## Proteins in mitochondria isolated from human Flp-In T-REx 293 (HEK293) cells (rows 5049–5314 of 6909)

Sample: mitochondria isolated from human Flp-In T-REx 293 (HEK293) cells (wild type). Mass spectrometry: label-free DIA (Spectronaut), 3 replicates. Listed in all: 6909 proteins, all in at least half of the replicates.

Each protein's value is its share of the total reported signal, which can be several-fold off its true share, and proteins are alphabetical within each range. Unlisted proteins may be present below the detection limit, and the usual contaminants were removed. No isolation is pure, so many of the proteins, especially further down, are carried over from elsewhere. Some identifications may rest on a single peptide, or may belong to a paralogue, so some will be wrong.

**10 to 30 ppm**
gene	protein name	known location
AATF	Protein AATF	nucleus and nucleolus
ABCD1	ATP-binding cassette sub-family D member 1	peroxisome and mitochondrion
ACADL	Long-chain specific acyl-CoA dehydrogenase, mitochondrial	mitochondrion
ACOX3	Peroxisomal acyl-coenzyme A oxidase 3	peroxisome
AFG2A	ATPase family gene 2 protein homolog A	cytoplasm and mitochondrion
AKAP9	A-kinase anchor protein 9	Golgi and cytoplasm
ALDH16A1	Aldehyde dehydrogenase family 16 member A1	
ALKBH5	RNA demethylase ALKBH5	nucleus
ANKMY2	Ankyrin repeat and MYND domain-containing protein 2	cell projection and cilium
ANTXR1	Anthrax toxin receptor 1	cell membrane and cell projection
APBB1	Amyloid beta precursor protein binding family B member 1	cell membrane and cytoplasm
APC	Adenomatous polyposis coli protein	cell junction and adherens junction
AQR	RNA helicase aquarius	nucleus and nucleoplasm
ARHGAP21	Rho GTPase-activating protein 21	Golgi and cell junction
ARHGAP35	Rho GTPase-activating protein 35	cytoplasm and cytoskeleton
ARHGAP5	Rho GTPase-activating protein 5	cytoplasm and cell membrane
ARHGEF40	Rho guanine nucleotide exchange factor 40	cytoplasm
ARMC6	Armadillo repeat-containing protein 6	
ASF1A	Histone chaperone ASF1A	nucleus and chromosome
ATP2B3	Plasma membrane calcium-transporting ATPase 3	cell membrane and presynaptic cell membrane
AURKA	Aurora kinase A	cytoplasm and cytoskeleton
BIRC5	Baculoviral IAP repeat-containing protein 5	cytoplasm and nucleus
BLZF1	Golgin-45	Golgi and nucleus
BRD7	Bromodomain-containing protein 7	nucleus and chromosome
BSDC1	BSD domain-containing protein 1	
BTD	Biotinidase	secreted and extracellular space
C11orf54	Ester hydrolase C11orf54	nucleus and cytoplasm
CAMK2G	Calcium/calmodulin-dependent protein kinase type II subunit gamma	sarcoplasmic reticulum membrane
CBLL1	E3 ubiquitin-protein ligase Hakai	nucleus and nucleoplasm
CBR3	Carbonyl reductase [NADPH] 3	cytoplasm
CCDC59	Thyroid transcription factor 1-associated protein 26	nucleus
CCDC61	Centrosomal protein CCDC61	cytoplasm and cytoskeleton
CCDC8	Coiled-coil domain-containing protein 8	cytoplasm and cytoskeleton
CCDC88C	Protein Daple	cytoplasm and cell junction
CDC16	Cell division cycle protein 16 homolog	cytoplasm and cytoskeleton
CDC42EP4	Cdc42 effector protein 4	endomembrane system and cytoplasm
CDK11B/CDK11A	Cyclin-dependent kinase 11B	cytoplasm and nucleus
CEBPZ	CCAAT/enhancer-binding protein zeta	nucleus
CELF1	CUGBP Elav-like family member 1	nucleus and cytoplasm
CELF2	CUGBP Elav-like family member 2	nucleus and cytoplasm
CENPV	Centromere protein V	chromosome and centromere
CEP120	Centrosomal protein of 120 kDa	cytoplasm and cytoskeleton
CEP250	Centrosome-associated protein CEP250	cytoplasm and perinuclear region
CEP76	Centrosomal protein of 76 kDa	cytoplasm and cytoskeleton
CEP85	Centrosomal protein of 85 kDa	cytoplasm and cytoskeleton
CLSTN1	Calsyntenin-1	postsynaptic cell membrane and endoplasmic reticulum
CNOT6	CCR4-NOT transcription complex subunit 6	cytoplasm and nucleus
CNTFR	Ciliary neurotrophic factor receptor subunit alpha	cell membrane
COG4	Conserved oligomeric Golgi complex subunit 4	cytoplasm and cytosol
COL2A1	Collagen alpha-1(II) chain	secreted and extracellular space
COMMD6	COMM domain-containing protein 6	nucleus and cytoplasm
COMMD9	COMM domain-containing protein 9	nucleus and cytoplasmic vesicle
COQ10A	Coenzyme Q-binding protein COQ10 homolog A, mitochondrial	mitochondrion
COQ4	Ubiquinone biosynthesis protein COQ4 homolog, mitochondrial	mitochondrion
CRLF3	Cytokine receptor-like factor 3	cytoplasm
CYP2U1	Cytochrome P450 2U1	endoplasmic reticulum and microsome membrane
DAPK1	Death-associated protein kinase 1	cytoplasm and cytoskeleton
DCUN1D1	DCN1-like protein 1	nucleus and cytoplasm
DDX55	ATP-dependent RNA helicase DDX55	nucleus and nucleoplasm
DERA	Deoxyribose-phosphate aldolase	cytoplasm and cytoplasmic granule
DNAJC30	DnaJ homolog subfamily C member 30, mitochondrial	mitochondrion
DNTTIP2	Deoxynucleotidyltransferase terminal-interacting protein 2	nucleus and nucleolus
DSE	Dermatan-sulfate epimerase	endoplasmic reticulum and Golgi
EIF2D	Eukaryotic translation initiation factor 2D	cytoplasm
ELP3	Elongator complex protein 3	cytoplasm and nucleus
EML1	Echinoderm microtubule-associated protein-like 1	cytoplasm and perinuclear region
EPB41L4B	Band 4.1-like protein 4B	cytoplasm and cell junction
EPHX2	Bifunctional epoxide hydrolase 2	cytoplasm and peroxisome
ERBB4	Receptor tyrosine-protein kinase erbB-4	cell membrane and nucleus
EXT1	Exostosin-1	Golgi and endoplasmic reticulum
FAM185A	Protein FAM185A	
FAM219A	Protein FAM219A	
FAM83B	Protein FAM83B	cytoplasm and membrane
FANCI	Fanconi anemia group I protein	nucleus and cytoplasm
FBXL2	F-box/LRR-repeat protein 2	membrane
FBXW8	F-box/WD repeat-containing protein 8	cytoplasm and perinuclear region
FCHO2	F-BAR domain only protein 2	membrane and clathrin-coated pit
FKBP5	Peptidyl-prolyl cis-trans isomerase FKBP5	cytoplasm and nucleus
FRG1	Protein FRG1	nucleus and cajal body
FSD1	Fibronectin type III and SPRY domain-containing protein 1	cytoplasm and cytoskeleton
GARRE1	Granule associated Rac and RHOG effector protein 1	cytoplasm and p-body
GCLC	Glutamate--cysteine ligase catalytic subunit	
GCLM	Glutamate--cysteine ligase regulatory subunit	
GNPTAB	N-acetylglucosamine-1-phosphotransferase subunits alpha/beta	Golgi
GPX4	Phospholipid hydroperoxide glutathione peroxidase GPX4	mitochondrion and cytoplasm
HECTD1	E3 ubiquitin-protein ligase HECTD1	
HECTD4	Probable E3 ubiquitin-protein ligase HECTD4	membrane
HELLS	Lymphoid-specific helicase	nucleus
HID1	Protein HID1	cytoplasm and Golgi
HLCS	Biotin--protein ligase	cytoplasm and mitochondrion
HMBS	Porphobilinogen deaminase	cytoplasm and cytosol
HMGCR	3-hydroxy-3-methylglutaryl-coenzyme A reductase	endoplasmic reticulum and peroxisome
HMMR	Hyaluronan mediated motility receptor	cell surface and cytoplasm
IFNAR1	Interferon alpha/beta receptor 1	cell membrane and late endosome
IFT140	Intraflagellar transport protein 140 homolog	cytoplasm and cytoskeleton
IQCC	IQ domain-containing protein C	
JUN	Transcription factor Jun	nucleus
KCNAB2	Voltage-gated potassium channel subunit beta-2	cytoplasm and membrane
KCTD2	BTB/POZ domain-containing protein KCTD2	
KIAA0753	Protein moonraker	cytoplasm and cytoskeleton
KIAA1549	UPF0606 protein KIAA1549	membrane and cell projection
KIFC1	Kinesin-like protein KIFC1	nucleus and cytoplasm
LAMA3	Laminin subunit alpha-3	secreted and extracellular space
LGR4	Leucine-rich repeat-containing G-protein coupled receptor 4	cell membrane
LRRC41	Leucine-rich repeat-containing protein 41	
LRRC8B	Volume-regulated anion channel subunit LRRC8B	cell membrane and endoplasmic reticulum
LSAMP	Limbic system-associated membrane protein	cell membrane
MAP3K7	Mitogen-activated protein kinase kinase kinase 7	cytoplasm and cell membrane
MAP9	Microtubule-associated protein 9	cytoplasm and cytoskeleton
MARCHF6	E3 ubiquitin-protein ligase MARCHF6	endoplasmic reticulum
MARK1	Serine/threonine-protein kinase MARK1	cell membrane and cytoplasm
MAT2B	Methionine adenosyltransferase 2 subunit beta	
MED15	Mediator of RNA polymerase II transcription subunit 15	cytoplasm and nucleus
MED28	Mediator of RNA polymerase II transcription subunit 28	nucleus and cytoplasm
MED29	Mediator of RNA polymerase II transcription subunit 29	nucleus
MEN1	Menin	nucleus
MFSD12	Major facilitator superfamily domain-containing protein 12	melanosome membrane and lysosome
MIS18A	Protein Mis18-alpha	nucleus and chromosome
MRC2	C-type mannose receptor 2	membrane
MTMR9	Myotubularin-related protein 9	cytoplasm and cell projection
MYCBP2	E3 ubiquitin-protein ligase MYCBP2	nucleus and cell projection
MYO10	Unconventional myosin-X	cytoplasm and cytosol
NASP	Nuclear autoantigenic sperm protein	cytoplasm and nucleus
NCBP3	Nuclear cap-binding protein subunit 3	nucleus and cytoplasm
NCDN	Neurochondrin	cytoplasm and cytosol
NDST2	Bifunctional heparan sulfate N-deacetylase/N-sulfotransferase 2	Golgi
NEU3	Sialidase-3	cell membrane and membrane
NFIA	Nuclear factor 1 A-type	nucleus
NHEJ1	Non-homologous end-joining factor 1	nucleus and chromosome
NHS	Actin remodeling regulator NHS	apical cell membrane and cell projection
NKRF	NF-kappa-B-repressing factor	nucleus and nucleolus
NMD3	60S ribosomal export protein NMD3	cytoplasm and nucleus
NOCT	Nocturnin	cytoplasm and nucleus
NOTCH3	Neurogenic locus notch homolog protein 3	cell membrane and nucleus
NPRL3	GATOR1 complex protein NPRL3	lysosome
NRBP1	Nuclear receptor-binding protein	cytoplasm and cell cortex
NSMCE1	Non-structural maintenance of chromosomes element 1 homolog	nucleus and chromosome
NTN1	Netrin-1	secreted and cytoplasm
NUDT2	Bis(5'-nucleosyl)-tetraphosphatase [asymmetrical]	
NUF2	Kinetochore protein Nuf2	nucleus and chromosome
NVL	Nuclear valosin-containing protein-like	nucleus and nucleoplasm
ORC5	Origin recognition complex subunit 5	nucleus and chromosome
OSBPL6	Oxysterol-binding protein-related protein 6	cytoplasm and cytosol
PAPSS2	Bifunctional 3'-phosphoadenosine 5'-phosphosulfate synthase 2	
PATJ	InaD-like protein	cell junction and tight junction
PCDH1	Protocadherin-1	cell junction and cell membrane
PCIF1	mRNA (2'-O-methyladenosine-N(6)-)-methyltransferase	nucleus
PDCD2	Programmed cell death protein 2	nucleus
PEDS1	Plasmanylethanolamine desaturase 1	endoplasmic reticulum
PGAP4	GPI-N-acetylgalactosamine transferase PGAP4	Golgi
PGM2	Phosphopentomutase	cytoplasm and cytosol
PGM3	Phosphoacetylglucosamine mutase	
PHACTR2	Phosphatase and actin regulator 2	membrane
PIGN	GPI ethanolamine phosphate transferase 1	endoplasmic reticulum
PIK3C3	Phosphatidylinositol 3-kinase catalytic subunit type 3	midbody and late endosome
PIK3CB	Phosphatidylinositol 4,5-bisphosphate 3-kinase catalytic subunit beta isoform	cytoplasm and nucleus
PIK3R4	Phosphoinositide 3-kinase regulatory subunit 4	late endosome and cytoplasmic vesicle
PLA2G12A	Group XIIA secretory phospholipase A2	secreted and cytoplasm
PLA2G4A	Cytosolic phospholipase A2	cytoplasm and Golgi
PLAA	Phospholipase A-2-activating protein	nucleus and cytoplasm
PLRG1	Pleiotropic regulator 1	nucleus
PLXNA3	Plexin-A3	cell membrane
PMVK	Phosphomevalonate kinase	cytoplasm and cytosol
PNISR	Arginine/serine-rich protein PNISR	nucleus
PNMA2	Paraneoplastic antigen Ma2	nucleus and nucleolus
POLD1	DNA polymerase delta catalytic subunit	nucleus
POLR1B	DNA-directed RNA polymerase I subunit RPA2	nucleus and nucleolus
POLR1D	DNA-directed RNA polymerases I and III subunit RPAC2	nucleus and nucleolus
POLR2D	DNA-directed RNA polymerase II subunit RPB4	nucleus
POMT1	Protein O-mannosyl-transferase 1	endoplasmic reticulum
PPP1R13B	Apoptosis-stimulating of p53 protein 1	cytoplasm and nucleus
PPP1R16A	Protein phosphatase 1 regulatory subunit 16A	cell membrane
PPWD1	Peptidylprolyl isomerase domain and WD repeat-containing protein 1	nucleus
PRIM2	DNA primase large subunit	
PRKCQ	Protein kinase C theta type	cytoplasm and cell membrane
PROS1	Vitamin K-dependent protein S	secreted
PXDN	Peroxidasin homolog	secreted and extracellular space
PXK	PX domain-containing protein kinase-like protein	cytoplasm and cell membrane
PYCR3	Pyrroline-5-carboxylate reductase 3	cytoplasm
RAB11FIP2	Rab11 family-interacting protein 2	cell projection and phagocytic cup
RAB9B	Ras-related protein Rab-9B	cell membrane and cytoplasmic vesicle
RABGGTA	Geranylgeranyl transferase type-2 subunit alpha	
RAF1	RAF proto-oncogene serine/threonine-protein kinase	cytoplasm and cell membrane
RALGAPB	Ral GTPase-activating protein subunit beta	
RANBP3	Ran-binding protein 3	cytoplasm and nucleus
RANBP9	Ran-binding protein 9	cytoplasm and nucleus
RAPGEF2	Rap guanine nucleotide exchange factor 2	cytoplasm and perinuclear region
RBBP5	Retinoblastoma-binding protein 5	nucleus
RBSN	Rabenosyn-5	cell membrane and early endosome membrane
RFC1	Replication factor C subunit 1	nucleus
RNF150	RING finger protein 150	membrane
RNF20	E3 ubiquitin-protein ligase BRE1A	nucleus
RNF214	RING finger protein 214	
RNFT1	E3 ubiquitin-protein ligase RNFT1	endoplasmic reticulum
RNGTT	mRNA-capping enzyme	nucleus
ROBO2	Roundabout homolog 2	membrane
RPF1	Ribosome production factor 1	nucleus and nucleolus
RRAGB/RRAGA	Ras-related GTP-binding protein B	cytoplasm and lysosome
RRP15	RRP15-like protein	
SAP30BP	SAP30-binding protein	nucleus
SCIN	Scinderin	cytoplasm and cytoskeleton
SEC14L1	SEC14-like protein 1	cytoplasm and Golgi
SEC24D	Protein transport protein Sec24D	cytoplasmic vesicle and copii-coated vesicle membrane
SEMA4B	Semaphorin-4B	membrane
SEMA4D	Semaphorin-4D	cell membrane
SETD3	Actin-histidine N-methyltransferase	cytoplasm and nucleus
SGK3	Serine/threonine-protein kinase Sgk3	cytoplasmic vesicle and early endosome
SH2D4A	SH2 domain-containing protein 4A	cytoplasm
SH3PXD2B	SH3 and PX domain-containing protein 2B	cytoplasm and cell projection
SHB	SH2 domain-containing adapter protein B	cytoplasm and cell membrane
SHCBP1	SHC SH2 domain-binding protein 1	midbody and cytoplasm
SLC25A26	Mitochondrial S-adenosylmethionine carrier protein	mitochondrion
SLC25A36	Solute carrier family 25 member 36	mitochondrion
SLC25A51	Mitochondrial nicotinamide adenine dinucleotide transporter SLC25A51	mitochondrion
SLC30A10	Calcium/manganese antiporter SLC30A10	cell membrane and Golgi
SLC35A5	UDP-sugar transporter protein SLC35A5	Golgi
SLC4A1AP	Kanadaptin	nucleus and cytoplasm
SLCO4C1	Solute carrier organic anion transporter family member 4C1	basolateral cell membrane
SLX9	Ribosome biogenesis protein SLX9 homolog	nucleus and nucleolus
SMPDL3A	Cyclic GMP-AMP phosphodiesterase SMPDL3A	secreted
SNTA1	Alpha-1-syntrophin	cell membrane and sarcolemma
SNX15	Sorting nexin-15	cytoplasm and membrane
SPRY1	Protein sprouty homolog 1	cytoplasm and membrane
SRXN1	Sulfiredoxin-1	cytoplasm
STARD3	StAR-related lipid transfer protein 3	late endosome membrane
STARD7	StAR-related lipid transfer protein 7, mitochondrial	mitochondrion
STK16	Serine/threonine-protein kinase 16	cytoplasm and perinuclear region
STK4	Serine/threonine-protein kinase 4	cytoplasm and nucleus
STMN3	Stathmin-3	Golgi and cell projection
STXBP5	Syntaxin-binding protein 5	cytoplasm and cell membrane
SUGP2	SURP and G-patch domain-containing protein 2	nucleus
SYBU	Syntabulin	cytoplasm and cytoskeleton
SYNE2	Nesprin-2	nucleus and sarcoplasmic reticulum membrane
SYNRG	Synergin gamma	cytoplasm and Golgi
TAB2	TGF-beta-activated kinase 1 and MAP3K7-binding protein 2	membrane and endosome membrane
TBC1D5	TBC1 domain family member 5	endosome membrane and cytoplasmic vesicle
TBK1	Serine/threonine-protein kinase TBK1	cytoplasm
TDP1	Tyrosyl-DNA phosphodiesterase 1	nucleus and cytoplasm
THOC7	THO complex subunit 7	cytoplasm and nucleus
TIMP3	Metalloproteinase inhibitor 3	secreted and extracellular space
TMEM201	Transmembrane protein 201	nucleus and cytoplasm
TMEM68	DGAT1/2-independent enzyme synthesizing storage lipids	endoplasmic reticulum
TMEM87B	Transmembrane protein 87B	Golgi
TMPPE	Transmembrane protein with metallophosphoesterase domain	membrane
TMTC4	Protein O-mannosyl-transferase TMTC4	membrane and endoplasmic reticulum
TNFAIP8	Tumor necrosis factor alpha-induced protein 8	cytoplasm
TOM1	Target of Myb1 membrane trafficking protein	cytoplasm and endosome membrane
TONSL	Tonsoku-like protein	nucleus and chromosome
TPST1	Protein-tyrosine sulfotransferase 1	Golgi
TRAPPC2L	Trafficking protein particle complex subunit 2-like protein	cytoplasm and perinuclear region
TRMT61A	tRNA (adenine(58)-N(1))-methyltransferase catalytic subunit TRMT61A	nucleus
TRPM7	Transient receptor potential cation channel subfamily M member 7	cell membrane and cytoplasmic vesicle membrane
TTC17	Tetratricopeptide repeat protein 17	cytoplasm and cell membrane
TTK	Dual specificity protein kinase TTK	
UXS1	UDP-glucuronic acid decarboxylase 1	Golgi
VPS11	Vacuolar protein sorting-associated protein 11 homolog	endosome and late endosome membrane
VPS41	Vacuolar protein sorting-associated protein 41 homolog	endosome membrane and late endosome membrane
VRK2	Serine/threonine-protein kinase VRK2	cytoplasm and endoplasmic reticulum
WASHC5	WASH complex subunit 5	cytoplasm and cytosol
WDR3	WD repeat-containing protein 3	nucleus and nucleolus
XPO6	Exportin-6	nucleus and cytoplasm
XPO7	Exportin-7	cytoplasm and nucleus
ZC3H11A	Zinc finger CCCH domain-containing protein 11A	nucleus
ZNF346	Zinc finger protein 346	nucleus and nucleolus
ZNF593	Zinc finger protein 593	nucleus and nucleolus
ZNF638	Zinc finger protein 638	nucleus